Mitogen-activated protein kinase 13 (MAPK13) in Homo sapiens

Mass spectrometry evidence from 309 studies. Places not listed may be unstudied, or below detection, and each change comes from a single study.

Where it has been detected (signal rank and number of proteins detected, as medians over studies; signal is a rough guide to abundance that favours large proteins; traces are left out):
- NCI-H660 cells; rank 720 of 9500 (1 study)
- H441 cells; rank 720 of 7700 (2 studies, 530 to 900)
- HCT-15 cells; rank 660 of 5400 (1 study)
- colon organoids; rank 1000 of 7500 (1 study)
- colon goblet cells; rank 1100 of 6800 (1 study)
- epidermis; rank 680 of 2600 (1 study)
- Merkel cell carcinoma xenograft tumor (Homo sapiens with Mus musculus); rank 1400 of 11000 (1 study)
- stratum corneum; rank 800 of 3500 (1 study)
- SW1463 cells; rank 1400 of 8600 (1 study)
- microglia; rank 1300 of 7200 (1 study)
- epidermis of skin equivalent; rank 970 of 3700 (1 study)
- DLD-1 cells; rank 1600 of 8900 (3 studies, 1500 to 2400)
- colorectal adenoma; rank 1200 of 5200 (2 studies, 1000 to 1400)
- MAST109 cells; rank 1700 of 8700 (1 study)
- transplanted colon organoids; rank 1300 of 4700 (1 study)
- LS180 cells; rank 1900 of 11000 (1 study)
- organotypic epidermis; rank 1600 of 6700 (1 study)
- skin organoid epidermis; rank 1600 of 7100 (1 study)
- AGS cells; rank 1400 of 5300 (3 studies, 1100 to 3400)
- HBEC3-KT cells; rank 1400 of 4600 (1 study)
- MDA-MB-468 cells; rank 1600 of 6200 (4 studies, 840 to 2000)
- prostate cancer organoids; rank 1700 of 7100 (1 study)
- KCNR cells; rank 1900 of 8700 (1 study)
- iPSC-derived macrophages; rank 1400 of 4500 (4 studies, 800 to 3700)
- EBC-1 cells; rank 1800 of 7100 (1 study)
- saliva; rank 730 of 1200 (1 study)
- EGI-1 cells; rank 1600 of 5800 (1 study)
- Mast97 cells; rank 2000 of 8700 (1 study)
- NCI-H929 cells; rank 2000 of 8500 (1 study)
- patient-derived tumoroids; rank 1800 of 6600 (1 study)
- bronchial epithelial cells (Homo sapiens with Severe acute respiratory syndrome coronavirus 2); rank 1600 of 5400 (1 study)
- TT cells; rank 2000 of 8100 (1 study)
- bronchial epithelial cells (Homo sapiens with Severe acute respiratory syndrome-related coronavirus); rank 1600 of 5400 (1 study)
- exocrine pancreas; rank 1700 of 5800 (2 studies, 890 to 2600)
- SW620 cells; rank 1900 of 6800 (3 studies, 1600 to 2500)
- chronic lymphocytic leukemia cells; rank 1400 of 3800 (3 studies, 1300 to 1600)
- CD4+CCR6+ T cells; rank 1700 of 5000 (1 study)
- esophagus; rank 1600 of 4600 (4 studies, 1300 to 2400)
- RC-K8 cells; rank 2100 of 7800 (1 study)
- pancreas; rank 1900 of 6300 (2 studies, 1000 to 2800)
- lung tumor; rank 2000 of 6800 (2 studies, 1400 to 2700)
- HT-29 cells; rank 2200 of 8300 (4 studies, 1600 to 3000)
- HPAC cells; rank 1900 of 6100 (1 study)
- naive T cells; rank 1800 of 5400 (1 study)
- colorectal tumor; rank 2000 of 6100 (3 studies, 980 to 2400)
- sputum; rank 1100 of 2000 (1 study)
- SK-MEL-28 cells; rank 2700 of 11000 (1 study)
- MM.1S cells; rank 2100 of 6800 (5 studies, 1400 to 4500)
- pancreatic islets; rank 2000 of 5800 (2 studies, 820 to 3200)
- Panc 10.05 cells; rank 1900 of 5500 (1 study)
- jejunal mucosa; rank 2100 of 6400 (1 study)
- BT-474 cells; rank 2100 of 6100 (3 studies, 1600 to 2500)
- MCF-7 cells; rank 2200 of 6900 (13 studies, middle half 1700 to 3700)
- T47D cells; rank 1800 of 4700 (6 studies, 1500 to 3000)
- colorectal cancer organoids; rank 2200 of 6300 (2 studies, 1800 to 2500)
- placenta barrier model; rank 2300 of 7000 (1 study)
- colon; rank 1800 of 4400 (4 studies, 1700 to 3400)
- monocyte-derived mature dendritic cells (Homo sapiens with Human alphaherpesvirus 2); rank 1700 of 3900 (1 study)
- naive B cells; rank 1600 of 3300 (2 studies, 1100 to 2100)
- bone marrow plasma cells; rank 1900 of 4400 (2 studies, 1500 to 2300)
- memory T cells; rank 2100 of 5500 (1 study)
- esophageal epithelium; rank 1400 of 2500 (1 study)
- lung; rank 2500 of 7300 (4 studies, 2300 to 3700)
- skin; rank 2000 of 4700 (5 studies, 520 to 2800)
- N/TERT keratinocytes; rank 2000 of 4700 (1 study)
- liver metastasis; rank 2500 of 7000 (1 study)
- mature monocyte-derived dendritic cells; rank 1800 of 3800 (1 study)
- jejunal enteroids; rank 2400 of 6700 (1 study)
- bronchial epithelial cells; rank 2000 of 4600 (2 studies, 1400 to 2600)
- NCI-H1568 cells; rank 2500 of 7200 (1 study)
- rectal cancer; rank 1900 of 4000 (1 study)
- melanoma; rank 2300 of 6100 (2 studies, 1300 to 3400)
- NCI-H292 cells; rank 2300 of 6000 (1 study)
- monocyte-derived mature dendritic cells; rank 1900 of 3900 (1 study)
- intestinal organoid monolayers (Homo sapiens with microbial community); rank 2400 of 6300 (1 study)
- B cells; rank 2100 of 4900 (2 studies, 2000 to 2300)
- lung adenocarcinoma cells; rank 2600 of 7100 (2 studies, 2000 to 3200)
- Caco-2 cells; rank 2100 of 4900 (4 studies, 1600 to 3300)
- ileum; rank 1800 of 3500 (1 study)
- Calu-3 cells (Homo sapiens with Severe acute respiratory syndrome coronavirus 2); rank 2700 of 7400 (3 studies, 2300 to 3500)
- T cells; rank 2200 of 5100 (3 studies, 2200 to 3000)
- RERF-LC-KJ cells; rank 1800 of 3300 (1 study)
- mature monocyte-derived dendritic cells (Homo sapiens with human herpesvirus 1); rank 1900 of 3800 (1 study)
- SW480 cells; rank 2700 of 7400 (6 studies, 1800 to 3800)
- jejunal enterocytes; rank 2500 of 6200 (1 study)
- breast tumor; rank 2200 of 4700 (4 studies, 1200 to 2700)
- GP2d cells; rank 2500 of 6200 (1 study)
- SW480 and SW620 cells; rank 2000 of 3700 (1 study)
- urothelial tumoroids; rank 2000 of 3800 (1 study)
- OE33 cells; rank 2000 of 3700 (1 study)
- SNU-C5 cells (Homo sapiens with Escherichia coli); rank 3200 of 9100 (1 study)
- monocyte-derived mature dendritic cells (Homo sapiens with Human alphaherpesvirus 1); rank 2100 of 3900 (1 study)
- BxPC-3 cells; rank 1900 of 3400 (2 studies)
- A431 cells; rank 3000 of 7900 (3 studies, 2000 to 5500)
- VL-17A cells; rank 2600 of 6100 (1 study)
- soleus muscle; rank 2600 of 5800 (1 study)
- enteroids; rank 2700 of 6300 (1 study)
- colon mucosa; rank 2200 of 4200 (3 studies, 2200 to 2500)
- ABC-1 cells; rank 2000 of 3300 (1 study)
- SNU-C5 cells; rank 3100 of 8000 (1 study)
- tear fluid; rank 1900 of 3100 (3 studies, 1100 to 1900)
- prostate tumor orthograft (Homo sapiens with Mus musculus); rank 1900 of 3100 (1 study)
- HCC1937 cells; rank 2200 of 4100 (1 study)
- monocyte-derived macrophages; rank 2600 of 5700 (5 studies, 970 to 2800)
- THP-1 macrophages; rank 2900 of 6300 (2 studies, 2800 to 2900)
- MFM223 and MDA-MB-231 cells; rank 3000 of 6900 (1 study)
- pancreatic tumor; rank 3300 of 8200 (2 studies, 3200 to 3400)
- MDA-MB-231-LM2 cells; rank 2800 of 5600 (1 study)
- pancreatic neuroendocrine neoplasm; rank 3100 of 7000 (1 study)
- regulatory T cells; rank 2100 of 3100 (1 study)
- KM12C cells; rank 3100 of 6800 (1 study)
- THP-1 macrophages (Homo sapiens with Vaccinia virus); rank 3200 of 7200 (1 study)
- cultured cancer cells; rank 3400 of 8300 (1 study)
- CD3+ T cells; rank 2100 of 3100 (1 study)
- exocrine pancreas parenchyma; rank 2900 of 5900 (1 study)
- mature monocyte-derived dendritic cells (Homo sapiens with human herpesvirus 2); rank 2300 of 3800 (1 study)
- intestinal epithelial cell monolayers; rank 2800 of 5500 (1 study)
- peripheral blood mononuclear cells; rank 3000 of 6100 (4 studies, 1600 to 4200)
- neutrophils; rank 2700 of 5000 (1 study)
- VCaP cells; rank 3000 of 6300 (2 studies, 2900 to 3200)
- Calu-3 cells; rank 3300 of 7400 (2 studies, 2700 to 4000)
- SCC61 cells; rank 2200 of 3300 (1 study)
- low-grade serous ovarian carcinoma cell lines; rank 2800 of 5500 (1 study)
- LS1034 cells; rank 3400 of 7900 (1 study)
- macrophages; rank 2300 of 3600 (2 studies, 2200 to 2400)
- RKO cells; rank 2900 of 5600 (6 studies, 1500 to 3600)
- MCF10A cells; rank 3300 of 7200 (5 studies, 2600 to 3900)
- granulosa cells; rank 2900 of 5700 (1 study)
- limbal epithelial stem cells; rank 2500 of 4100 (1 study)
- keratinocytes; rank 2500 of 4200 (1 study)
- BT-20 cells; rank 3100 of 6000 (2 studies, 2500 to 3700)
- RCC4 cells; rank 3200 of 6300 (1 study)
- PSN1 cells; rank 3800 of 8900 (1 study)
- gastric cancer cell lines; rank 3500 of 7500 (1 study)
- KYSE-270 cells; rank 3700 of 8300 (1 study)
- MDA-MB-415 cells; rank 2600 of 4000 (1 study)
- induced regulatory T cells; rank 2400 of 3500 (1 study)
- MDA-MB-231 cells; rank 3400 of 6800 (8 studies, middle half 2700 to 4000)
- thyroid gland; rank 2600 of 4000 (1 study)
- breast; rank 3200 of 5900 (1 study)
- mammary epithelial and breast cancer cell lines; rank 2700 of 4300 (1 study)
- HaCaT cells; rank 3600 of 7500 (4 studies, 2400 to 4200)
- SU.86.86 cells; rank 3700 of 7900 (1 study)
- lymphoma cell lines; rank 4000 of 9100 (1 study)
- Caco-2 cells (Homo sapiens with Severe acute respiratory syndrome coronavirus 2); rank 3000 of 5100 (4 studies, 2500 to 3500)
- adrenal gland; rank 3500 of 6900 (2 studies, 3400 to 3600)
- HEK293 Flp-In cells; rank 3900 of 8400 (1 study)
- PC-3 cells; rank 3600 of 6900 (3 studies, 1400 to 5900)
- blood neutrophils; rank 3000 of 4800 (2 studies, 3000 to 3100)
- HCT116 cells; rank 3600 of 6700 (16 studies, middle half 3200 to 4100)
- COR-L24 cells; rank 4100 of 8500 (1 study)
- skin tumor; rank 3600 of 6500 (1 study)
- urothelial cells; rank 3900 of 7500 (1 study)
- cancer cell lines; rank 3700 of 6600 (1 study)
- oral squamous cell carcinoma; rank 3000 of 4600 (1 study)
- luminal progenitor cells; rank 3500 of 5800 (1 study)
- mammary xenograft tumor (Homo sapiens with Mus musculus); rank 4100 of 8300 (1 study)
- tonsil; rank 3200 of 5000 (1 study)
- head and neck squamous cell carcinoma tumor; rank 4400 of 9200 (1 study)
- ovarian tumor; rank 3900 of 7300 (3 studies, 3200 to 4000)
- HepG2 cells; rank 4100 of 8000 (10 studies, middle half 3200 to 4800)
- JHOC-5 cells; rank 3800 of 6900 (2 studies, 3200 to 4400)
- kidney tubular epithelial cells; rank 4500 of 9200 (1 study)
- CD4+ CAR-T cells; rank 3300 of 5100 (1 study)
- urothelial cells (Homo sapiens with BK polyomavirus); rank 4000 of 7500 (1 study)
- choroid plexus organoids; rank 3700 of 6300 (1 study)
- SW1990 cells; rank 3900 of 7000 (1 study)
- LS174T cells; rank 3700 of 6000 (1 study)
- KM12SM cells; rank 3900 of 6700 (1 study)
- CD8+ CAR-T cells; rank 3800 of 6400 (1 study)
- kidney tubules; rank 3400 of 5000 (1 study)
- LP-1 cells; rank 4400 of 8100 (1 study)
- sperm; rank 3500 of 5000 (3 studies, 3000 to 3500)
- Capan-2 cells; rank 3400 of 4900 (1 study)
- HaCaT cells (Homo sapiens with Human alphaherpesvirus 1); rank 4000 of 6600 (1 study)
- lentoid bodies; rank 4600 of 8700 (1 study)
- AMO-1 cells; rank 3600 of 5300 (1 study)
- SUM159PT cells; rank 3800 of 5600 (1 study)
- kidney; rank 4100 of 6400 (1 study)
- Flp-In T-REx 293 cells; rank 4700 of 8300 (1 study)
- HEK293 cells; rank 4400 of 7200 (9 studies, middle half 4100 to 4500)
- cancer-associated fibroblasts; rank 4200 of 6400 (1 study)
- Ramos cells; rank 4200 of 6600 (1 study)
- Hep3B2.1-7 cells; rank 4300 of 6600 (1 study)
- tumor; rank 4200 of 6200 (1 study)
- renal proximal tubular epithelial cells; rank 4800 of 7500 (1 study)
- Flp-In 293 cells; rank 4800 of 7700 (1 study)
- Huh7 cells; rank 4800 of 7400 (3 studies, 2400 to 7100)
- HFFF2 cells; rank 4600 of 6700 (1 study)
- renal proximal tubular epithelial cells (Homo sapiens with BK polyomavirus); rank 4900 of 7500 (1 study)
- BT-549 cells; rank 4800 of 7000 (1 study)
- MCF7 and T47D cells; rank 5000 of 7400 (1 study)
- embryonic stem cells; rank 5000 of 7200 (1 study)
- MIA PaCa-2 cells; rank 5500 of 8600 (1 study)
- T-REx-293 cells; rank 5800 of 8900 (1 study)
- embryoid bodies; rank 6100 of 9500 (1 study)
- NALM-6 cells; rank 5600 of 8100 (1 study)
- A375 cells; rank 6000 of 9000 (1 study)
- induced pluripotent stem cells; rank 6200 of 9600 (2 studies, 5800 to 6700)
- LNCaP cells; rank 6000 of 8800 (1 study)
- HEK293T cells; rank 5900 of 8500 (5 studies, 4200 to 6600)

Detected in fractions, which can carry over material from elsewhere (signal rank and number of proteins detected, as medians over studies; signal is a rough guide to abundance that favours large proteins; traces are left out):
- saliva, extracellular vesicles; rank 280 of 1100 (1 study)
- amniotic fluid, extracellular vesicles; rank 1000 of 4100 (2 studies, 740 to 1300)

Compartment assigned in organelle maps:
- nucleus; CFBE41o- cells
- cytosol; NCI-H2009 cells

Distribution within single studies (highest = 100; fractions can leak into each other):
- large intestine cancer cell lines 100, stomach cancer cell lines 75, breast cancer cell lines 69, prostate cancer cell lines 58, down to soft tissue cancer cell lines 14
- LCC2 cells 100, HCC70 cells 74, HCC1954 cells 54, HCC1937 cells 53, down to BT-549 cells 27
- HCC1419 cells 100, T47D cells 75, BT-20 cells 64, HCC1143 cells 52, down to CAL-51 cells 23
- MDA-MB-468 cells 100, SUM185PE cells 91, MDA-MB-453 cells 72, HCC2157 cells 51, down to BT-549 cells 24
- HT-29 cells 100, RKO cells 46, induced pluripotent stem cells 16
- COG-LL-355h cells 100, Kasumi-9 cells 75, REH cells 70, TMD5 cells 58, down to DND-41 cells 9
- TT cells 100, KYSE-270 cells 32, SU.86.86 cells 30, COR-L24 cells 27
- Hep3B cells 100, HepG2 cells 38, HuH-6 cells 15, SNU-387 cells 2, down to Huh7 cells 1
- HPAC cells 100, Panc 10.05 cells 98, SW1990 cells 26
- Hep3B cells 100, HepG2 cells 38, Huh-6 cells 15, SNU-387 cells 2, down to Huh7 cells 1
- fractions of MDA-MB-231 cells: small extracellular vesicles 100, large extracellular vesicles 37, blebbisomes 29, motile vesicles 26

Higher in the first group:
- human ASC/TERT1 adipose-derived mesenchymal stem cells carrying an empty vector | osteogenic induction for 14 days vs growth medium (day 0), mock control cells | 4.6× (n=3)
- human ASC/TERT1 adipose-derived mesenchymal stem cells carrying a control shRNA vector | osteogenic induction for 14 days vs growth medium (day 0), control shRNA cells | 3× (n=3)
- human Calu-3 cells | SARS-CoV-2 infection (24 h) vs mock | 1.6× (n=3)
- embryoid bodies differentiated from human HS980 embryonic stem cells vs human HS980 embryonic stem cells | embryoid body differentiation vs undifferentiated stem cells | 1.7× (n=3)
- esophageal biopsies from humans | Barrett's esophagus vs normal esophagus | 2× (n=5)
- human HEK293 cells | SDHA knockout vs control | 5.1× (n=3)
- human induced pluripotent stem cells differentiated into keratinocytes in culture | day 17 of differentiation vs day 0 | 4.5× (n=5)
- human MDA-MB-231 triple-negative breast cancer cells | radioresistant vs parental (radiosensitive) | 2.1× (n=3)
- human OCI-Ly18 diffuse large B cell lymphoma cells | EZH2 inhibitor vs DMSO | 2× (n=4)
- human OCI-Ly18 diffuse large B cell lymphoma cells | DOT1L inhibitor plus EZH2 inhibitor vs DMSO | 2.7× (n=4)
- human T-5H-FC#1 myxoid liposarcoma model cells transduced with lentiviral shRNA, grown as adherent monolayer cultures | GPX1 shRNA knockdown vs non-targeting control shRNA | 3.6× (n=3)

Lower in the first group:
- human 22Rv1 prostate cancer cells vs human RWPE-1 benign prostate epithelial cells | 22Rv1 prostate cancer cells vs benign RWPE-1 cells, both in MEM | 11× (n=3)
- extracellular vesicles isolated from human amniotic fluid | term vs second trimester gestation | 1.9× (n=6)
- primary B cells isolated from human peripheral blood and cultured | EBV infection (4 days) vs uninfected | 2.8× (n=3)
- primary B cells isolated from human peripheral blood and cultured | EBV infection (7 days) vs uninfected | 3.7× (n=3)
- primary B cells isolated from human peripheral blood and cultured | EBV infection (14 days) vs uninfected | 3× (n=3)
- primary B cells isolated from human peripheral blood and cultured | EBV infection (28 days) vs uninfected | 5.9× (n=3)
- primary chronic lymphocytic leukemia B cells from peripheral blood of patients, cultured ex vivo | 48 h after BCR stimulation vs before stimulation | 1.9× (n=6)
- primary chronic lymphocytic leukemia B cells from peripheral blood of patients, cultured ex vivo | 96 h after BCR stimulation vs before stimulation | 2.9× (n=6)
- adipocytes differentiated in culture from stromal vascular fraction cells of human subcutaneous adipose tissue | rosiglitazone vs solvent control | quantified only in solvent (n=7)
- esophageal biopsies from people | active eosinophilic esophagitis vs controls without active disease | 1.9× (n=15)
- laser-microdissected epithelial cells from human fallopian tube lesions and high-grade serous carcinoma | STIL vs FOXJ1-negative epithelium | 1.7× (n=8)
- human Flp-In T-REx HEK293 cells inducibly expressing V5-FLAG-tagged GCase or empty vector | L444P GCase overexpression vs empty vector | 2.7× (n=2)
- human HEK293 cells | ATP5F1B knockout vs wild type | quantified only in Wild type (n=3)
- human HT-29 colorectal adenocarcinoma cells | 25 µM mitragynine (24 h) vs DMSO vehicle | quantified only in vehicle control (n=5)
- proliferative early-passage human IMR90 lung fibroblasts | DMAG-17 (3 days) vs untreated | 1.5× (n=3)
- macrophages differentiated from human induced pluripotent stem cells | IFNγ plus LPS (48 h) vs untreated | 2× (n=3)
- macrophages differentiated from human induced pluripotent stem cells | IFNγ plus LPS vs IL-4 (48 h) | 1.8× (n=3)
- formalin-fixed paraffin-embedded liver tissue from patients with hepatocellular carcinoma | lymphocyte-rich hepatocellular carcinoma vs adjacent normal tissue | 5.9× (n=13)
- human LNCaP prostate cancer cells vs human RWPE-1 benign prostate epithelial cells | LNCaP prostate cancer cells vs benign RWPE-1 cells, both in MEM | quantified only in RWPE-1 MEM (n=3)
- human LNCaP cells | compound T (48 h) vs DMSO | quantified only in LNCaP DMSO (n=3)
- human MCF10A cells | TGF-β1 (10 days) vs untreated | 1.4× (n=2)
- human PaTu-8902 pancreatic cancer cells | 500 nM brequinar (7 days) vs DMSO | 1.4× (n=3)
- human PC3 prostate cancer cells vs human RWPE-1 benign prostate epithelial cells | PC3 prostate cancer cells vs benign RWPE-1 cells, both in MEM | 2× (n=3)
- PMA-differentiated human THP-1 macrophages | MVA infection (12 h) vs mock-infected (12 h) | 1.4× (n=2)
- PMA-differentiated human THP-1 macrophages | MVA infection with cytosine arabinoside (12 h) vs mock-infected (12 h) | 1.4× (n=2)

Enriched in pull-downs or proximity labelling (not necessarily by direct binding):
- StcE E447D mucin pull-downs from human Capan-2 pancreatic cancer cell lysate vs human Capan-2 pancreatic cancer cell lysate | StcE E447D pull-down vs unenriched lysate | 13× (n=3)
- streptavidin pull-downs from human cultured cells expressing BirA*-Flag fusions | PHB2-BirA*-Flag pull-down vs BirA*-Flag alone | 8.4× (n=3)
- streptavidin pull-downs from human RPE1 cells | XO44 probe vs DMSO without probe | quantified only in RPE1 XO44 (n=2)

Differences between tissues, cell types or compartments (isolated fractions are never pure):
- Homo sapiens CD4+ T cells | nucleus vs cytosol, resting cells | 3.5× lower (n=3)
- Homo sapiens CD4+ T cells | membrane/organelle fraction vs cytosol, resting cells | 2.4× lower (n=3)
- conditioned medium of human DiFi colorectal cancer cells | exomeres vs extracellular vesicle pellet, 2D culture | 7.8× lower (n=3)
- laser-microdissected epithelial cells from human fallopian tube lesions and high-grade serous carcinoma | FOXJ1-positive vs FOXJ1-negative epithelium | 1.7× lower (n=25)
- Homo sapiens | HT-29 cells vs iPSCs | 6.4× higher (n=3)
- extracellular vesicles from human MDA-MB-231 breast cancer cells | MoVes vs small EVs | 3.6× lower (n=3)
- Homo sapiens | RKO cells vs iPSCs | 2.9× higher (n=3)

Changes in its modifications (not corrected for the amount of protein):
- T185 phosphorylation (O15264): human SW620 colon cancer cells transduced with retroviral vectors | Src expression vs mock | 37× lower (n=2)
- Y129 and/or Y132 phosphorylation (O15264): differentiated human SGBS adipocytes at day 12 | 2 µM rosiglitazone vs solvent control | 6.2× lower (n=4)
- Y129 and/or Y132 phosphorylation (O15264): differentiated human SGBS adipocytes at day 12 vs human SGBS preadipocytes | differentiated adipocytes (solvent) vs preadipocytes | 5.5× higher (n=4)
- Y182 phosphorylation (O15264): human BL-2 Burkitt lymphoma cells | 30 min anti-IgM stimulation vs unstimulated, both with DMSO solvent | 1.4× higher (n=2)
- Y182 phosphorylation (O15264): human cardiac myocytes (HCM) in culture | 10% serum (10 min) vs untreated | 1.7× higher (n=4)
- Y182 phosphorylation (O15264): human HaCaT cells | 10% serum (10 min) vs untreated | 2.1× higher (n=4)
- Y182 phosphorylation (O15264): human SW620 colorectal carcinoma cells | regorafenib, selumetinib, vemurafenib and GDC-0994 combination vs vehicle | 7.3× higher (n=2)
- Y182 phosphotyrosine (O15264): human TMD8 lymphoma cells expressing BTK | BTK L528W vs wild-type BTK, both DMSO-treated | 2.5× higher (n=2)
- Y182 phosphotyrosine (O15264): human TMD8 lymphoma cells expressing BTK | pirtobrutinib vs DMSO in wild-type BTK cells | 2.1× higher (n=2)
- Y182 phosphotyrosine (O15264): human TMD8 lymphoma cells expressing BTK | pirtobrutinib vs DMSO in BTK L528W cells | 1.7× higher (n=3)